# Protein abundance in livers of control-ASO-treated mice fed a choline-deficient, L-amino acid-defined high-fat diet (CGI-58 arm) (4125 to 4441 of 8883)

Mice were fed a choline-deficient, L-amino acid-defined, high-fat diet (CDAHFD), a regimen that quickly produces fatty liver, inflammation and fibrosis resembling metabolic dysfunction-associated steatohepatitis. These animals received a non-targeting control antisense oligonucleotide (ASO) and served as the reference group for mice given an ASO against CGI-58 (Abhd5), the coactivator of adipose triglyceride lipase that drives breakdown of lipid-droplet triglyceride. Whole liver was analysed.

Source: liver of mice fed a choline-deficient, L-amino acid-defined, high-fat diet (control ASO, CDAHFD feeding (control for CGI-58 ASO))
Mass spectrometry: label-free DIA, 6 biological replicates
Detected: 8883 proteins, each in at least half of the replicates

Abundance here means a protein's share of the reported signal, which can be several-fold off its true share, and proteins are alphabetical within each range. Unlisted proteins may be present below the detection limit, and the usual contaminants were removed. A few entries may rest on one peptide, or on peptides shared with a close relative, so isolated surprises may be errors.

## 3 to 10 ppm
0610012G03Rik; Aasdhppt; Abhd5; Acap2; Actbl2; Adam23; Agrn; Ahctf1; Akap8; Akr1b10; Akr1b7; Als2; Angptl3; Anks1a.
Ankzf1; Ano10; Apol9a; Aqr; Arhgap12; Arhgap35; Arhgap45; Arhgap5; Arl2; Arrb2; Arvcf; Atp7b; Aven; Bag5.
Baz1b; Bloc1s5; Bnip3; Bola3; Borcs5; Bpnt2; Brd4; C1galt1; C1qa; C1ra/C1rb/C1rl; Cbx5; Ccdc43; Ccny; Cdkal1.
Cdkn1b; Cds2; Chchd7; Chka; Ciao2a; Ckmt1; Clasp2; Cldnd1; Cmtm6; Cnot3; Cog8; Col6a5; Commd1; Commd8.
Commd9; Coq10b; Coq8b; Cox19; Cox7c; Cpb2; Crlf3; Ctif; Cyb5r1; Cybc1; Dcaf7; Ddx47; Ddx50; Dffa.
Dhrs13; Dhx58; Dock1; Dock10; Dock2; Dpf2; Dtnb; Dusp23; Ebna1bp2; Edc3; Eepd1; Egln1; Eml3; Epm2a.
Esam; Evi5; Evl; Exoc1; Exoc3; Exoc5; Exog; Exosc1; Fam107b; Fam50a/Fam50b; Fen1; Foxred1; Fto; Fyco1.
Galnt1; Gatad2a; Gba2; Git2; Gnpat; Gosr1; Gucy1a1; Gys1; H2-T23; Hdac10; Hdac6; Heatr5b; Hlcs; Hmbox1/Hnf1a/Hnf1b.
Hspa12b; Htt; Hyal2; Ifi27l2b; Ifit2; Ifnar2; Ift25; Igfbp1; Ighv4-1; Igkv14-111; Ikbkb; Immp2l; Ints11; Ints5.
Irgm2; Isca1; Isy1; Itfg1; Iws1; Kdelr2; Keap1; Lama4; Lamb1; Lgalsl; Llgl2; Lnpk; Lyrm7; Magix.
Mapt; Mbd2; Mcm7; Mcmbp; Med24; Met; Mgam; Mif4gd; Mme; Mob3b; Morf4l2; Mprip; Mrpl54; Mrps12.
Msrb3; Myo1f; Nab2/Nab1; Nat8; Ncbp3; Nde1; Ndrg3; Ndst1; Ndufaf6; Ngef; Nop9; Nr3c1; Nudcd3; Nufip2.
Nup214; Nup88; Osbpl2; Pak4; Pank4; Papolg/Papola; Pard6b; Pars2; Pecam1; Pfkp; Phactr4; Phax; Pigo; Pik3r4.
Pkn2; Plcg1; Plekhf2; Plxnb1; Polr1c; Ppfibp1; Ppp1r2; Ppp1r21; Ppp1r8; Ppp3r1; Ppp4r1; Ppp4r2; Prkaa1; Pros1.
Prpf38a; Psmd10; Psmg3; Ptpn9; Ptpra; Pus1; Pus10; Uncharacterized protein FLJ45252 homolog (Q6PIU9); UPF0688 protein C1orf174 homolog (Q80WR5); Uncharacterized protein C6orf132 homolog (Q91Z58); Uncharacterized protein C11orf98 homolog (Q9D937); Qtrt1; Rab12; Rab27a.
Rab29; Rab3gap1; Rab5if; Rabep1; Rabep2; Rabgap1; Rabgef1; Rae1; Rapgef5; Rbm15; Rhod; Rnf25; Rpia; Rps6kb1.
Rptor; Rrp9; Rtf1; Sccpdh; Scyl1; Sdcbp; Sdhaf1; Sec11c; Selenot; Serinc1; Serpinb8; Sgpp1; Shoc2; Shroom2.
Sin3a; Skap2; Slain2; Slc1a2; Slc23a1; Slc35f6; Slc39a4; Smoc1; Smpd3; Smpd4; Smyd5; Snta1; Snx15; Snx7.
Snx8; Spag7; Spg21; Spp2; Sppl2a; Sptlc2; Srbd1; Srpk1; Stard3nl; Stk10; Stk25; Stk4; Sumo3; Supt6h.
Tbc1d10a; Tbc1d22a; Tbcd; Tcp11l2; Tdrd7; Tdrp; Tfip11; Tgfb1i1; Timp3; Tle1/Tle4/Tle3/…; Tm7sf3; Tmem176a; Tmem245; Tmem59.
Tmem9b; Tor1b; Tox4; Tra2a; Trappc13; Trappc4; Trim56; Trip4; Trmt1l; Trrap; Tsr1; Txlng; Tyw1; Ubac2.
Ubap1; Uckl1; Uqcc1; Vav3/Vav1; Vps33a; Vrk1; Vrk3; Wars2; Wbp11; Wdr12; Wdr18; Wdr37; Xab2; Xpo4.
Yipf4; Ylpm1; Ythdc2; Yy1/Yy2; Zc3h18; Zc3h7b; Zfp36l1/Zfp36l2; Znf330; Zng1.